## Lpo – Lactoperoxidase in Rattus norvegicus [D4A400]

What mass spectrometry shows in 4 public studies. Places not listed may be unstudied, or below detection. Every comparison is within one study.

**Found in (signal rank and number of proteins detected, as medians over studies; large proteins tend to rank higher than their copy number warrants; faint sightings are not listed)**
  submandibular gland — #240 of 4700 (1 study)
  saliva — #76 of 360 (1 study)
  urine — #370 of 1900 (1 study)
  colon — #880 of 1800 (1 study)

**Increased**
  TNBS-induced ulcerative colitis vs untreated control, in colon tissue of rats: 1.9x (n=3)